Title: Urinary proteome of healthy children and adolescents (human) (rows 1–124 of 249)

Urine was collected from healthy children and adolescents who served as sibling controls in a study of type 1 diabetes, an autoimmune loss of insulin-producing beta cells. Urinary proteins were concentrated and digested on 30 kDa filters and quantified by label-free mass spectrometry. Normal urine carries proteins filtered from plasma, proteins shed or secreted by cells lining the kidney tubules and urinary tract, and small amounts of immune proteins.

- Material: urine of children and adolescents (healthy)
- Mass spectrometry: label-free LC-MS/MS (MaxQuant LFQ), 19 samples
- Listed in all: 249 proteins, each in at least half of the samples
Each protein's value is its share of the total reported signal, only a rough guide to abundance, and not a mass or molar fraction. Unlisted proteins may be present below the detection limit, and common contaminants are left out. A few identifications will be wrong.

gene,share (%),detected_in
ALB,34,19/19
UMOD,9.4,19/19
KNG1,3.6,19/19
AMBP,3,19/19
IGHG1,2.7,19/19
CD44,2.3,19/19
FN1,2.1,19/19
HSPG2,2,19/19
EGF,1.6,19/19
PTGDS,1.5,17/19
PSAP,1.5,14/19
PIK3IP1,1.4,18/19
AZGP1,1.3,19/19
TF,1.3,19/19
IGHA1,1.3,19/19
PIGR,1.1,19/19
SERPINA1,0.97,18/19
SPP1,0.81,16/19
COL12A1,0.67,18/19
GSN,0.57,17/19
VTN,0.56,19/19
AHSG,0.53,18/19
AMY2B,0.52,17/19
IGHG2,0.52,18/19
GAA,0.51,19/19
LRP2,0.51,18/19
YIPF3,0.49,12/19
ORM2,0.48,18/19
CD248,0.45,18/19
LMAN2,0.44,13/19
LGALS3BP,0.42,18/19
GC,0.42,18/19
F2,0.41,19/19
SERPING1,0.41,19/19
CUBN,0.4,18/19
ACAN,0.39,18/19
COL6A1,0.36,17/19
APOA1,0.36,15/19
IGFBP7,0.35,19/19
CD55,0.35,16/19
UBA52/RPS27A/UBB/…,0.35,18/19
CLU,0.33,18/19
GM2A,0.33,13/19
HPX,0.33,18/19
APOD,0.32,11/19
PLG,0.32,19/19
IGKV3-20,0.31,18/19
SERPINA3,0.3,16/19
SERPINA5,0.29,18/19
FBN1,0.29,17/19
DNASE1,0.28,19/19
AXL,0.27,18/19
QPCT,0.27,19/19
C3,0.26,14/19
ITIH4,0.24,18/19
ROBO4,0.24,16/19
CDH1,0.24,18/19
COL6A3,0.23,17/19
MXRA8,0.22,17/19
TNC,0.2,17/19
KLK1,0.19,17/19
CD14,0.19,16/19
ACTG1,0.19,18/19
NAGLU,0.19,16/19
PGA3/PGA5/PGA4,0.18,13/19
ANPEP,0.17,16/19
VASN,0.17,18/19
ATRN,0.17,19/19
TNXB,0.16,18/19
A1BG,0.16,17/19
CDH13,0.15,16/19
MGAM,0.15,19/19
APOH,0.15,18/19
SH3BGRL3,0.15,13/19
GRN,0.14,12/19
CADM4,0.13,18/19
FGA,0.13,11/19
ACP3,0.13,15/19
SIRPA,0.12,17/19
CTBS,0.12,19/19
IGHM,0.12,12/19
NID1,0.12,16/19
ANXA1,0.12,11/19
CP,0.12,17/19
MASP2,0.12,12/19
RNASE2,0.12,12/19
COL15A1,0.11,18/19
RBP4,0.11,14/19
C1RL,0.11,15/19
DLK1,0.11,10/19
GOLM1,0.11,19/19
GNS,0.11,18/19
BTN2A1/BTN2A2,0.1,18/19
APOA4,0.1,15/19
C6,0.1,13/19
INAFM2,0.1,17/19
EFEMP1,0.093,14/19
IGLC2,0.093,12/19
ACP2,0.091,14/19
B2M,0.09,11/19
NPC2,0.09,13/19
IGSF8,0.089,14/19
CCN3,0.088,13/19
SOD3,0.087,16/19
PVR,0.087,16/19
CSF1,0.086,18/19
HP,0.086,10/19
HEG1,0.085,15/19
C4A,0.084,15/19
GLB1,0.083,18/19
COL1A1,0.083,15/19
S100A9,0.081,11/19
ANXA2/ANXA2P2,0.079,12/19
CDH2,0.077,18/19
PROCR,0.075,13/19
AFM,0.074,12/19
ZG16B,0.073,13/19
C7,0.072,11/19
OSCAR,0.072,17/19
IL18BP,0.071,13/19
CTSD,0.07,14/19
JCHAIN,0.07,11/19
ASAH1,0.069,14/19
ARSA,0.069,14/19

Albumin leads the list, followed by uromodulin, the main protein secreted by the kidney's thick ascending limb. Filtered plasma proteins (kininogen-1, AMBP, transferrin, alpha-1-antitrypsin) appear alongside megalin (LRP2) and cubilin, the proximal tubule receptors that reclaim filtered proteins. Several lysosomal proteins, including prosaposin, lysosomal alpha-glucosidase and GM2 activator, are also present.